# Pseudomonas aeruginosa dnaK (Chaperone protein DnaK)

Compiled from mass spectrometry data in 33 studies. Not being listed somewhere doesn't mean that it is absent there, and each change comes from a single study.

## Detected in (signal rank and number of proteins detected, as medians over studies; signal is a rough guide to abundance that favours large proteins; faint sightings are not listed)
  cultured cells; #16 of 2400 (23 studies, middle half 10 to 42)
  intracellular in epithelial cells (Pseudomonas aeruginosa with Homo sapiens); #70 of 4200 (1 study)
  cultured cells (Pseudomonas aeruginosa with Pseudomonas phage phiKZ); #63 of 3000 (2 studies, 17 to 110)
  cultured cells (Pseudomonas aeruginosa with Pseudomonas phage WCHPA-P1); #120 of 3400 (1 study)
  pellicle biofilm; #150 of 1800 (1 study)

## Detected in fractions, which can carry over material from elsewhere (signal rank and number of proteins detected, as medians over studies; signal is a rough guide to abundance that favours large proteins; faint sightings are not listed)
  cultured cells, cell surface; #2 of 930 (1 study)
  cultured cells, culture medium; #18 of 520 (2 studies, 4 to 32)
  cultured cells, membranes; #79 of 3600 (1 study)
  cultured cells, soluble fraction; #66 of 2200 (1 study)
  cultured cells, polyphosphate granule-enriched pellet; #52 of 720 (1 study)
  cultured cells, extracellular vesicles; #110 of 1500 (2 studies)

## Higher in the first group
  Pseudomonas aeruginosa clinical isolate LESlike1 grown in cation-adjusted Mueller-Hinton broth | tobramycin (2 h) vs untreated 2 h control | 2.1x (n=4)
  Pseudomonas aeruginosa UCBPP-PA14 cells in MOPS minimal medium | nutrient-replete growth vs 48 h nitrogen starvation | 2.1x (n=4)

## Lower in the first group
  Pseudomonas aeruginosa PA14 liquid cultures | 6 h vs 1 h of growth | 1.6x (n=4)
  Pseudomonas aeruginosa PA14 liquid cultures | 10 h vs 1 h of growth | 1.5x (n=4)